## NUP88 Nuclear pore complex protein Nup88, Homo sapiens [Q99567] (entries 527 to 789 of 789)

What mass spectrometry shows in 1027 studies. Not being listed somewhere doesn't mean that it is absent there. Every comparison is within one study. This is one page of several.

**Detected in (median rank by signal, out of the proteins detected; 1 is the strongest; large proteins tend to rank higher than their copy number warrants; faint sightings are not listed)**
  EBC-1 cells: #2500 of 5000 (2 studies, 1900 to 3100)
  bronchial epithelial cells (Homo sapiens with Severe acute respiratory syndrome coronavirus 2): #2600 of 5400 (1 study)
  bronchial epithelial cells (Homo sapiens with Severe acute respiratory syndrome-related coronavirus): #2600 of 5400 (1 study)
  gingival fibroblasts (Homo sapiens with Human alphaherpesvirus 1): #2500 of 5200 (1 study)
  H226 cells: #2000 of 3100 (1 study)
  hepatocytes: #2500 of 5100 (3 studies, 2300 to 3100)
  HK-2 cells: #2400 of 4600 (2 studies, 1900 to 2900)
  D283 Med cells: #3500 of 9600 (1 study)
  induced regulatory T cells: #2100 of 3500 (1 study)
  patient-derived tumoroids: #2900 of 6600 (1 study)
  Merkel cell carcinoma xenograft tumor (Homo sapiens with Mus musculus): #3700 of 11000 (1 study)
  glioblastoma primary cells: #2000 of 3200 (1 study)
  N/TERT keratinocytes: #2400 of 4700 (1 study)
  exocrine pancreas: #2700 of 5800 (2 studies, 2100 to 3300)
  colorectal adenoma: #2600 of 5200 (2 studies, 2300 to 2900)
  activated CD4+ T cells: #2100 of 3400 (1 study)
  microglia: #3000 of 7200 (1 study)
  kidney cortex: #2800 of 6200 (1 study)
  low-density neutrophils: #2100 of 3200 (1 study)
  breast: #2900 of 6600 (2 studies, 2400 to 3400)
  adipose-derived stem cells: #2000 of 3100 (1 study)
  blood neutrophils: #2300 of 4000 (7 studies, 1700 to 2500)
  placenta barrier model: #3000 of 7000 (1 study)
  bone marrow mesenchymal stromal cells: #2500 of 4800 (2 studies)
  Ewing sarcoma cells: #3100 of 7300 (1 study)
  PNT1A cells: #2700 of 5300 (1 study)
  bronchial epithelial cells: #2500 of 4600 (2 studies, 2400 to 2600)
  iPSC-derived midbrain dopaminergic neurons: #3000 of 6800 (2 studies, 2900 to 3100)
  diffuse intrinsic pontine glioma cells: #2100 of 3300 (1 study)
  transplanted colon organoids: #2500 of 4700 (1 study)
  MKL-1 cells (Homo sapiens with Merkel cell polyomavirus): #2300 of 3900 (1 study)
  Huh7 xenograft tumor (Homo sapiens with Mus musculus): #2400 of 4400 (1 study)
  subcutaneous adipose tissue: #2600 of 4800 (2 studies, 1800 to 3400)
  jejunal enteroids: #3000 of 6700 (1 study)
  skull bone marrow: #2400 of 4300 (1 study)
  myotubes: #2200 of 3500 (2 studies, 1300 to 3100)
  podocytes: #2000 of 2900 (1 study)
  ovarian carcinoma: #2500 of 4400 (1 study)
  RPE1 cells: #2500 of 4600 (3 studies, 2000 to 3000)
  frontal lobe: #2000 of 3000 (1 study)
  BeWo b30 cells: #2400 of 4000 (1 study)
  KGN cells: #2400 of 4100 (3 studies, 2200 to 2900)
  brain organoids (Homo sapiens with Oropouche virus): #2700 of 5200 (1 study)
  RERF-LC-KJ cells: #2200 of 3300 (1 study)
  enteroids: #3000 of 6300 (1 study)
  intestinal epithelial cell monolayers: #2800 of 5500 (1 study)
  SK-HEP-1 cells: #2300 of 3600 (1 study)
  SK-OV-3 cells: #2700 of 4900 (2 studies, 2000 to 3300)
  giant cell tumor of bone cells: #3200 of 7000 (1 study)
  CuFi-5 cells: #2300 of 3700 (1 study)
  HK-2 cells (Homo sapiens with Severe acute respiratory syndrome coronavirus 2): #2500 of 4300 (1 study)
  SK-MEL-239 cells: #2600 of 4700 (1 study)
  kidney tubulointerstitium: #3200 of 6800 (1 study)
  hepatocyte spheroids: #2400 of 3700 (1 study)
  nasal epithelium ALI culture: #2600 of 4300 (1 study)
  bone marrow mesenchymal stem cells: #2900 of 5500 (2 studies, 1900 to 3900)
  liver: #2800 of 5100 (6 studies, 2300 to 4800)
  neutrophils: #2500 of 4100 (2 studies, 2200 to 2800)
  patient-derived glioblastoma cells: #2500 of 4100 (1 study)
  C3A cells: #2300 of 3400 (1 study)
  vertebra: #3000 of 5700 (1 study)
  kidney organoids: #2600 of 4200 (1 study)
  high-grade glioma: #2700 of 4600 (1 study)
  Expi293F cells: #2300 of 3400 (1 study)
  adrenal gland: #3400 of 6900 (2 studies, 2500 to 4200)
  nasal epithelium ALI culture (Homo sapiens with Severe acute respiratory syndrome coronavirus 2): #2700 of 4300 (1 study)
  pelvis: #3000 of 5400 (1 study)
  colon mucosa: #2700 of 4600 (2 studies, 2500 to 2900)
  pleura: #3000 of 5500 (1 study)
  oral squamous cell carcinoma: #2800 of 4600 (1 study)
  pluripotent stem cell-derived neurons: #2600 of 4100 (1 study)
  anterior lens capsule: #3000 of 5500 (1 study)
  pancreatic islets: #3100 of 5800 (2 studies, 3100 to 3200)
  HEK293T cells (Homo sapiens with Severe acute respiratory syndrome coronavirus 2): #3000 of 5200 (1 study)
  colon goblet cells: #3400 of 6800 (1 study)
  monocyte-derived macrophages: #3200 of 5800 (4 studies, 1900 to 3500)
  PEO1 cells: #3300 of 6300 (1 study)
  PeTa cells: #2500 of 3700 (1 study)
  osteosarcoma cells: #3500 of 7100 (1 study)
  soleus muscle: #3200 of 5800 (1 study)
  skull: #3100 of 5100 (1 study)
  HBEC3-KT cells: #2900 of 4600 (1 study)
  cultured breast cell line: #3600 of 6900 (1 study)
  head and neck squamous cell carcinoma tumor: #4200 of 9200 (1 study)
  IMR-90 cells: #3800 of 7500 (1 study)
  jejunal enterocytes: #3500 of 6200 (1 study)
  colon: #3000 of 4400 (3 studies, 2400 to 3900)
  intracellular in epithelial cells (Pseudomonas aeruginosa with Homo sapiens): #3000 of 4200 (1 study)
  exocrine pancreas parenchyma: #3500 of 5900 (1 study)
  temporal cortex: #3400 of 5300 (1 study)
  brain: #3400 of 5500 (2 studies, 2800 to 4100)
  cultured adipocytes: #3600 of 6000 (1 study)
  jejunal mucosa: #3800 of 6400 (1 study)
  bile duct: #3200 of 4600 (1 study)
  blastocyst: #3600 of 5800 (1 study)
  colon cancer cells: #3700 of 6100 (1 study)
  cardiac organoids: #3500 of 5200 (2 studies, 2700 to 4400)
  white matter: #4100 of 6900 (1 study)
  osteoblasts: #4200 of 7100 (1 study)
  thoracic aorta: #4200 of 6800 (1 study)
  prefrontal cortex: #4700 of 8500 (1 study)

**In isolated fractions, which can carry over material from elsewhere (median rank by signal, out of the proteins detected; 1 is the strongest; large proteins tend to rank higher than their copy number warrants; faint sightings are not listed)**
  foreskin fibroblasts, nucleus: #400 of 4500 (1 study)
  Huh7 cells, nucleus: #550 of 4200 (1 study)
  HEK293 cells, chromatin: #590 of 4500 (1 study)
  RPE1 cells, chromatin: #680 of 4600 (1 study)
  HEK293F cells, nucleus: #730 of 5100 (1 study)
  HEK293 cells, Sarkosyl-soluble fraction: #630 of 3300 (1 study)
  iPSC-derived cardiac fibroblast matrix, decellularized extracellular matrix: #850 of 5700 (1 study)
  fibroblasts, nucleus (Homo sapiens with Murine respirovirus): #920 of 6600 (1 study)
  HEK293T cells, REEP5-positive ER membrane vesicles: #700 of 3700 (1 study)
  MDA-MB-231 cells, nucleus: #820 of 4600 (1 study)
  fibroblasts, nucleus: #980 of 6600 (1 study)
  KBM-7 cells, chromatin: #710 of 3200 (1 study)
  HCT116 cells, nucleus: #810 of 3500 (2 studies, 560 to 1100)
  K562 cells, NP-40-soluble fraction: #1000 of 5400 (1 study)
  U2OS cells, chromatin: #920 of 4400 (2 studies, 560 to 1300)
  HEK293 cells, mitochondria: #1200 of 6900 (3 studies, 640 to 1300)
  naive pluripotent stem cells, chromatin: #1100 of 5600 (1 study)
  HEK293 cells, polysome fractions 9-10: #790 of 2900 (1 study)
  SU-DHL-5 cells, chromatin: #890 of 3400 (1 study)
  PC-3 cells, membranes: #1100 of 4600 (1 study)
  Huh7 cells, cytoplasm: #1300 of 5700 (1 study)
  glioblastoma cells, mitochondria-associated membranes: #1600 of 7500 (1 study)
  HEK293T cells, microsomes: #1600 of 6400 (1 study)
  fibroblasts, cytosol: #1600 of 6100 (1 study)
  engineered vascular tissue, ECM-enriched extract (guanidine): #1900 of 7800 (1 study)
  fibroblasts, cytosol (Homo sapiens with Murine respirovirus): #1700 of 5900 (1 study)
  fibroblasts, organelles: #1900 of 6700 (1 study)
  IMR-90 cells, insoluble fraction: #2000 of 7300 (1 study)
  fibroblasts, organelles (Homo sapiens with Murine respirovirus): #2000 of 6700 (1 study)

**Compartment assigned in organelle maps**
  nucleus: U2OS cells, NCI-H1568 cells, SGBS preadipocytes, THP-1 cells, CFBE41o- cells

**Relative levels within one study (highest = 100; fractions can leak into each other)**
  A375 cells 100, RPMI-7951 cells 84, G-361 cells 79, SH-4 cells 62, down to SK-MEL-1 cells 47
  K562 cells 100, SK-MEL-147 cells 83, BLM cells 78, NCI-H1975 cells 70, down to Jurkat cells 40
  Panc 10.05 cells 100, HPAC cells 87, MIA PaCa-2 cells 67, SW1990 cells 59, down to PANC-1 cells 52
  fractions of HEK293T cells: REEP5-positive ER membrane vesicles 100, microsomes 39, whole 37
  fractions of MDA-MB-231 cells: blebbisomes 100, motile vesicles 72, small extracellular vesicles 70, large extracellular vesicles 46

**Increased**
  BT-549 triple-negative breast cancer cells vs non-tumorigenic MCF-10A cells, in human BT-549 breast cancer cells vs human MCF-10A breast epithelial cells: 2.1x (n=9)
  Httex1 72Q vs Httex1 16Q, in urea-soluble insoluble fraction of human HEK293 cells transfected with huntingtin exon 1 constructs: 3.5x (n=3)
  Httex1 72Q-GFP vs GFP alone, in urea-soluble insoluble fraction of human HEK293 cells transfected with huntingtin exon 1 constructs: 3.8x (n=3)
  MLN4924 vs DMSO in complete medium, in human HEK293T cells: 2.1x (n=4)
  MG132 vs DMSO in cysteine-free medium, in human HEK293T cells: 1.6x (n=4)
  narciclasine (24 h) vs DMSO, in human HMC3 microglial cells: 1.5x (n=3)
  day 7 vs day 0 of differentiation, in human imBMEP-A immortalized bone marrow erythroid progenitor cells: 1.6x (n=8)
  iPSC 201B7 vs parental dermal fibroblasts, in human induced pluripotent stem cells 201B7 vs human dermal fibroblasts HDF1388 in culture: 1.5x (n=3)
  JC polyomavirus infection (day 21) vs mock infection, in small extracellular vesicles from the supernatant of human iPSC-derived astrocytes: 2.3x (n=4)
  hypoxia (1% O2, 48 h) then 5-day normoxic recovery vs normoxia at day 25, in iPSC-derived kidney organoids at day 25 of differentiation: quantified only in d25 post-hypoxia (n=4)
  hepatocellular carcinoma tumor vs adjacent non-tumor tissue, in liver tissue from patients with hepatocellular carcinoma: 2.4x (n=124)
  5 uM brequinar (7 days) vs DMSO, in human PaTu-8902 pancreatic cancer cells: 1.3x (n=3)

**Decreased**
  24 h after induction vs uninduced, both DMSO vehicle, in chromatin fraction of human BLaER1 cells: 1.7x (n=3)
  day 43 vs day 0 of differentiation, in human cerebral organoids derived from stem cells: 1.4x (n=4)
  day 70 vs day 0 of differentiation, in human cerebral organoids derived from stem cells: 1.7x (n=4)
  day 120 vs day 0 of differentiation, in human cerebral organoids derived from stem cells: 1.7x (n=4)
  doxycycline induction of GFP-TDP-43 wild type vs uninduced, in human HEK-293 cells with a doxycycline-inducible GFP-TDP-43 wild type transgene: 1.9x (n=4)
  day 12 of hepatogenic differentiation vs day 0 undifferentiated, in human induced pluripotent stem cells undergoing hepatogenic differentiation: 1.9x (n=4)
  day 12 of HC3X differentiation vs day 0 undifferentiated, in human induced pluripotent stem cells undergoing hepatogenic differentiation: 1.8x (n=4)
  day 20 of HC3X differentiation vs day 0 undifferentiated, in human induced pluripotent stem cells undergoing hepatogenic differentiation: 1.6x (n=4)
  HNF4A DNA-binding domain deletion vs wild type, at day 16, in immature hepatocytes (day 16 of differentiation) derived from human embryonic stem cells: 1.6x (n=4)
  MVA infection (8 h) vs mock-infected, in human HFFF-TERT telomerase-immortalised foreskin fibroblasts: 1.4x (n=2)
  MVA infection (12 h) vs mock-infected, in human HFFF-TERT telomerase-immortalised foreskin fibroblasts: 1.8x (n=2)
  MVA infection (18 h) vs mock-infected, in human HFFF-TERT telomerase-immortalised foreskin fibroblasts: 2.1x (n=2)
  ionizing radiation-induced senescence vs proliferating cells, in human hTERT RPE-1 retinal pigment epithelial cells: 1.7x (n=4)
  induced hepatocytes vs iPSCs, both control, in induced hepatocytes differentiated from human iPSCs in culture vs human induced pluripotent stem cells: 1.6x (n=5)
  Ngn2-induced neurons (18 days) vs hiPSCs, in human hiPSC-derived Ngn2-induced neurons vs human hiPSCs: 3.2x (n=2)
  day 1 vs day 0 of neuronal differentiation, in H9 human embryonic stem cells differentiating into induced neurons by NGN2 induction: 1.4x (n=2)
  day 2 vs day 0 of neuronal differentiation, in H9 human embryonic stem cells differentiating into induced neurons by NGN2 induction: 1.5x (n=2)
  day 4 vs day 0 of neuronal differentiation, in H9 human embryonic stem cells differentiating into induced neurons by NGN2 induction: 1.4x (n=2)
  day 8 vs day 0 of neuronal differentiation, in H9 human embryonic stem cells differentiating into induced neurons by NGN2 induction: 1.4x (n=2); this study has 2 more such comparisons
  9 days of differentiation vs undifferentiated iPSCs, in human iPSC-derived NGN2-induced glial-free excitatory neurons (igNeurons) differentiated from iPSCs: 2.2x (n=3)
  day 40 neurons vs undifferentiated iPSCs, in human iPSC-derived NGN2-induced glial-free excitatory neurons (igNeurons) differentiated from iPSCs: 3.4x (n=3)
  day 60 vs day 5 of maturation, wild type, in human iPSC-derived cardiomyocytes: 3.5x (n=3)
  day 60 vs day 5 of maturation, cTnC D65A mutant, in human iPSC-derived cardiomyocytes: 2.6x (n=3)
  iPSC-derived endothelial cells (day 21) vs undifferentiated iPSCs, in human iPSC-derived endothelial cells vs human induced pluripotent stem cells: 1.9x (n=3)
  day 10 of neuronal differentiation vs undifferentiated iPSCs, in human KOLF2.1J iPSCs differentiated into neurons in culture: 2.2x (n=5)
  day 14 of neuronal differentiation vs undifferentiated iPSCs, in human KOLF2.1J iPSCs differentiated into neurons in culture: 2.4x (n=5)
  day 21 of neuronal differentiation vs undifferentiated iPSCs, in human KOLF2.1J iPSCs differentiated into neurons in culture: 2.1x (n=5)
  day 28 of neuronal differentiation vs undifferentiated iPSCs, in human KOLF2.1J iPSCs differentiated into neurons in culture: 2.3x (n=5)
  day 11 of differentiation vs day 0 iPSCs, in human Ff-I01 iPSCs differentiated into hepatocyte-like cells in 2D culture: 1.4x (n=3)
  day 21 of differentiation vs day 0 iPSCs, in human Ff-I01 iPSCs differentiated into hepatocyte-like cells in 2D culture: 1.5x (n=3)
  apalutamide-resistant vs parental, in human LNCaP prostate cancer cells grown as 3D organoids in matrix: 1.6x (n=4)
  day 15 of differentiation vs day 0, wild type, in human LUHMES cells differentiated towards neurons in culture: 1.7x (n=3)
  palbociclib (7 days) vs DMSO, in serum-containing medium, in human MDA-MB-231 breast cancer cells: 1.4x (n=2)
  100 nM crenolanib vs DMSO control, in extracellular vesicles secreted by human MOLM-14 acute myeloid leukemia cells: 1.4x (n=3)
  10 nM crenolanib plus 50 nM HPI-1 vs DMSO control, in extracellular vesicles secreted by human MOLM-14 acute myeloid leukemia cells: 1.3x (n=3)
  IGF1 supplementation vs none, day 5 of differentiation, in primary human myotubes differentiated in culture from skeletal muscle myoblasts in serum-free medium: 1.5x (n=4)
  IGF1 supplementation vs none, day 10 of differentiation, in primary human myotubes differentiated in culture from skeletal muscle myoblasts in serum-free medium: 2.3x (n=4)
  day 10 vs day 1 of differentiation, with IGF1, in primary human myotubes differentiated in culture from skeletal muscle myoblasts in serum-free medium: 2.2x (n=4)
  PRLX-93936 (500 nM, 6 h) vs DMSO, in human PANC-1 pancreatic cancer cells: 2.8x (n=2)
  PRLX-93936 (500 nM, 10 h) vs DMSO, in human PANC-1 pancreatic cancer cells: 3.9x (n=3)
  day 18 vs day 0 of neuronal induction, 2D culture, in human ReNcell neural stem cells differentiated into neurons: 1.3x (n=2)
  aging vs control, in human WI-38 fibroblast cells: 1.6x

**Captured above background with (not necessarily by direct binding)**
  ARNTL pull-down vs IgG, enzalutamide-resistant 42D cells, in RIME pull-downs from human 42D enzalutamide-resistant prostate cancer cells: 2.9x (n=4)
  3xFLAG-AMBRA1 pull-down vs 3xFLAG alone, in anti-FLAG pull-downs from human BT-12 atypical teratoid rhabdoid tumor cells: 2.7x (n=5)
  PLK1-3HA pull-down vs control pull-down, in anti-HA pull-downs from human cultured cells arrested in mitosis with nocodazole and treated with BI-2536: 23x (n=6)
  BirA-ADAR1 p150 EAA mutant vs BirA-GFP, both interferon alpha 2a treated, in BioID proximity-labeling pull-downs from human Flp-In T-REx 293 cells: quantified only in p150 EAA IFN (n=3)
  TSR1-GFP pull-down vs untagged control, in anti-GFP pull-downs from human HCT116 cells: 4.6x (n=3)
  BirA*-FLAG-HDLBP induced (doxycycline) vs uninduced, both with biotin, in streptavidin pull-downs of biotinylated proteins from human HEK293 Flp-In T-REx cells carrying BirA*-FLAG-HDLBP: quantified only in HDLBP BioID (n=2)
  eGFP-FAN1 pull-down vs parental cells without GFP-FAN1, in GFP-Trap pull-downs from nuclear-enriched extracts of human HEK293 Flp-In T-REx cells: 12x (n=4)
  HA-miniTurboID-DPP9 S730A pull-down vs cells without bait, both with thapsigargin, in streptavidin pull-downs of biotinylated proteins from human HEK293 DPP9 knockout Flp-In T-REx cells: 10x (n=2)
  AMP-Rlig1 pull-down vs bead control, unstressed cells, in pull-downs with recombinant AMP-Rlig1 from lysates of human HEK293 Rlig1-knockout cells vs pull-downs with beads alone from lysates of human HEK293 Rlig1-knockout cells: 7.3x (n=3)
  K57A-Rlig1 pull-down vs bead control, unstressed cells, in pull-downs with recombinant K57A-Rlig1 from lysates of human HEK293 Rlig1-knockout cells vs pull-downs with beads alone from lysates of human HEK293 Rlig1-knockout cells: 9.9x (n=3)
  anti-TOMM20 antibody vs control IgG, in antibody-guided proximity-labeling pull-downs from human HEK293T cells: 4.5x (n=3)
  HDAC1-BirA* pull-down vs BirA*-NLS, in streptavidin pull-downs from human HEK293T cells transiently expressing BirA* fusion proteins: 2.8x (n=3)
  BirA*-PHF21A pull-down vs BirA*-NLS, in streptavidin pull-downs from human HEK293T cells transiently expressing BirA* fusion proteins: 3.9x (n=3)
  APEX2-SEC12 vs APEX2 alone, in parental cells, in human 293T cells expressing APEX2 alone or APEX2-tagged ER exit site components: 2.7x (n=4)
  APEX2-SEC12 vs APEX2 alone, in TECPR2 mutant cells, in human 293T cells expressing APEX2 alone or APEX2-tagged ER exit site components: 2.6x (n=4)
  APEX2-SEC23A vs APEX2 alone, in TECPR2 mutant cells, in human 293T cells expressing APEX2 alone or APEX2-tagged ER exit site components: 2x (n=4)
  GFP-SPP anti-GFP pull-down vs GFP alone anti-GFP pull-down, in immunoprecipitates from human HEK293T cells: quantified only in anti-GFP, GFP-SPP (n=3)
  SunTag-tagged PFN1 G118V vs untagged PFN1 G118V, in streptavidin pull-downs from methanol-fixed human HEK293T cells expressing profilin 1 variants, labelled in trans with antibody-APEX2: 2.9x (n=3)
  UltraID-MALT1 wild type vs UltraID-P2A-MALT1 control, in streptavidin pull-downs of biotin-labelled proteins from MALT1-knockout Jurkat cells reconstituted with UltraID constructs: quantified only in UltraID-MALT1 wt (n=3)
  ARNTL pull-down vs IgG, cells in FBS, in RIME pull-downs from human LNCaP prostate cancer cells: 2.1x (n=4)
  ARNTL pull-down vs IgG, cells treated with enzalutamide for 48 h, in RIME pull-downs from human LNCaP prostate cancer cells: 2.1x (n=4)
  IFNAR2-TurboID vs Lyn11-GFP-TurboID, both with IFN-α2 for 20 min, in streptavidin pull-downs of biotinylated proteins from human MRC-5/hTERT lung fibroblasts expressing TurboID fusions: quantified only in IFNAR2 20 min (n=3)
  IFNAR2-TurboID vs Lyn11-GFP-TurboID, both with IFN-α2 for 60 min, in streptavidin pull-downs of biotinylated proteins from human MRC-5/hTERT lung fibroblasts expressing TurboID fusions: quantified only in IFNAR2 60 min (n=3)
  BirA-KINDLIN3 vs wild type, both with biotin, in streptavidin pull-downs from human NB4 promyelocytic leukemia cells differentiated with ATRA for 7 days: quantified only in BirA-KINDLIN3 + biotin (n=3)
  Ac4GalNAz-labelled pull-down vs vehicle (DMSO) pull-down, in streptavidin pull-downs of newly synthesized extracellular matrix proteins from human NCI-H358 lung carcinoma cells grown in decellularized rat lung scaffolds: quantified only in scaffold Ac4GalNAz (n=3)
  Ac4GalNAz-labelled pull-down vs vehicle (DMSO) pull-down, in streptavidin pull-downs of newly synthesized extracellular matrix proteins from human NCI-H358 lung carcinoma cell tumoroids: quantified only in tumoroid Ac4GalNAz (n=4)
  MX2-TurboID fusion vs TurboID released from MX2 (T2A control), no interferon, in streptavidin pull-downs of biotinylated proteins from human U87-MG cells expressing doxycycline-induced MX2 constructs with TurboID: 5.1x (n=4)
  MX2-TurboID fusion vs TurboID released from MX2 (T2A control), both infected with HSV-1, in streptavidin pull-downs of biotinylated proteins from human U87-MG cells expressing doxycycline-induced MX2 constructs with TurboID: 5.1x (n=4)

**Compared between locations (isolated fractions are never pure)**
  isolated cerebral vessels vs bulk cortical tissue, in cortical brain tissue of healthy adult humans: 8.7x higher (n=4)
  nucleus vs cytoplasm in mock-infected cells, in Homo sapiens cultured cells: 26x higher (n=4)
  foreskin fibroblasts vs HS980 embryonic stem cells, in Homo sapiens: 1.3x lower (n=3)
  nuclear vs cytoplasmic fraction, mock-infected, in Homo sapiens foreskin fibroblasts: 15x higher (n=3)
  HCT116 vs HCT15 cells, both with BSA vehicle, in Homo sapiens: 1.5x lower (n=6)
  nuclear fraction vs cytoplasmic fraction, in Homo sapiens HEK293F cells: 8.8x higher (n=4)
  HUVECs vs iPSCs, in Homo sapiens: 2.6x lower (n=3)
  neurites vs somata, wild-type ZNF804A, in Homo sapiens iPSC-derived cortical neurons: 1.9x lower (n=5)
  100,000 g pellet vs 10,000 g pellet, in extracellular vesicles from conditioned medium of human Jurkat cells: 1.9x lower (n=3)
  KURAMOCHI vs OVSAHO cells, in Homo sapiens: 1.7x higher (n=6)
  KURAMOCHI vs CAOV3 cells, in Homo sapiens: 1.5x higher (n=6)
  PC3 vs 22RV1 cells, both vehicle controls in full medium, in Homo sapiens: 3x higher (n=2)
  extruded nanovesicles vs whole cell lysate, in Homo sapiens trophectoderm stem cells: 2.6x lower (n=5)

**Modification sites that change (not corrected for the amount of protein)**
  S168 phosphorylation (Q99567): 10% serum (10 min) vs untreated, in human BT-474 cells: 53x lower (n=4)
  S168 phosphorylation (Q99567): 4 days vs 0 min of differentiation, in human pluripotent stem cells differentiating into cerebral organoids: 1.6x lower (n=4)
  S168 phosphorylation (Q99567): 8 days vs 0 min of differentiation, in human pluripotent stem cells differentiating into cerebral organoids: 1.9x lower (n=4)
  S221 phosphorylation (Q99567): okadaic acid vs untreated, in human retinal pigment epithelial cells: 4.8x higher (n=3)
  S35 phosphorylation (Q99567): CT45 siRNA vs control siRNA, carboplatin, in human 59M ovarian cancer cells: 2.4x lower (n=4)
  S35 phosphorylation (Q99567): SARS-CoV-2 infection (24 h) vs mock, in human A549-ACE2 cells: 3.9x higher (n=3)
  S35 phosphorylation (Q99567): MitoQ vs untreated, in human BE(2)-C MYCN-amplified neuroblastoma cells: quantified only in MitoQ (n=3)
  S35 phosphorylation (Q99567): 30 min anti-IgM stimulation vs unstimulated, both with DMSO solvent, in human BL-2 Burkitt lymphoma cells: 1.4x higher (n=2)
  S35 phosphorylation (Q99567): 10% serum (10 min) vs untreated, in human DLD-1 cells: 13x lower (n=4)
  S35 phosphorylation (Q99567): 10% serum (10 min) vs untreated, in human HaCaT cells: 7.1x lower (n=4)
  S35 phosphorylation (Q99567): activation for 6 h vs unstimulated, in human Jurkat T cells: 2.8x higher (n=3)
  S35 phosphorylation (Q99567): activation for 18 h vs unstimulated, in human Jurkat T cells: 3.4x higher (n=3)
  S35 phosphorylation (Q99567): MRTX1257 (24 h) vs DMSO, in human MIA PaCa-2 pancreatic cancer cells: 1.4x higher (n=4)
  S35 phosphorylation (Q99567): cisplatin for 24 h vs untreated, V5-CT45 cells, in human OVCAR5 ovarian cancer cells: 2x lower (n=4)
  S35 phosphorylation (Q99567): differentiated adipocytes (solvent) vs preadipocytes, in differentiated human SGBS adipocytes at day 12 vs human SGBS preadipocytes: 1.6x higher (n=4)
  S44 phosphorylation (Q99567): 30 min anti-IgM stimulation vs unstimulated, both with DMSO solvent, in human BL-2 Burkitt lymphoma cells: 1.8x higher (n=2)
  S44 phosphorylation (Q99567): vvDD-IL2 vaccinia virus infection vs mock, in human PANC-1 pancreatic carcinoma cells: 1.4x higher (n=4)
  S442 phosphorylation (Q99567): cisplatin for 24 h vs untreated, V5 control cells, in human OVCAR5 ovarian cancer cells: 1.6x lower (n=4)
  S46 phosphorylation (Q99567): 30 min anti-IgM stimulation vs unstimulated, both with DMSO solvent, in human BL-2 Burkitt lymphoma cells: 1.5x higher (n=2)
  S49 phosphorylation (Q99567): vincristine vs untreated, in human BE(2)-C MYCN-amplified neuroblastoma cells: 2.5x higher (n=3)
  S49 phosphorylation (Q99567): 30 min anti-IgM stimulation vs unstimulated, both with DMSO solvent, in human BL-2 Burkitt lymphoma cells: 1.6x higher (n=2)
  S50 phosphorylation (Q99567): MRTX1257 (72 h) vs DMSO, in human NCI-H358 lung cancer cells: 1.3x lower (n=4)
  S50 phosphorylation (Q99567): DYRK1B-SFB overexpression (doxycycline, 36 h) vs DYRK1B control line, in human RPE1 epithelial cells: 1.9x higher (n=2)
  S50 phosphorylation (Q99567): 2 µM rosiglitazone vs solvent control, in differentiated human SGBS adipocytes at day 12: 2.4x lower (n=4)
  S50 phosphorylation (Q99567): SCF (8 min) vs untreated, in human skin-derived mast cells cultured from skin: quantified only in SCF 8 min (n=3)
  S50 phosphorylation (Q99567): SCF (30 min) vs untreated, in human skin-derived mast cells cultured from skin: quantified only in SCF 30 min (n=3)
  S50 phosphorylation (Q99567): SCF (8 min) vs untreated, in human skin-derived mast cells cultured from foreskin tissue: quantified only in SCF 8 min (n=3)
  S50 phosphorylation (Q99567): SCF (30 min) vs untreated, in human skin-derived mast cells cultured from foreskin tissue: quantified only in SCF 30 min (n=3)
  S517 phosphorylation (Q99567): cisplatin for 24 h vs untreated, V5-CT45 cells, in human OVCAR5 ovarian cancer cells: 1.7x lower (n=4)
  S517 phosphorylation (Q99567): MRTX1257 (72 h) vs DMSO, in human SW837 colorectal cancer cells: 1.4x lower (n=4)
  T525 phosphorylation (Q99567): DYRK1A(WT)-SFB overexpression vs parental, in human RPE-1 retinal pigment epithelial cells: 1.4x higher (n=4)
  T525 phosphorylation (Q99567): kinase-dead DYRK1A(K188R)-SFB vs wild-type DYRK1A-SFB overexpression, in human RPE-1 retinal pigment epithelial cells: 1.4x lower (n=4)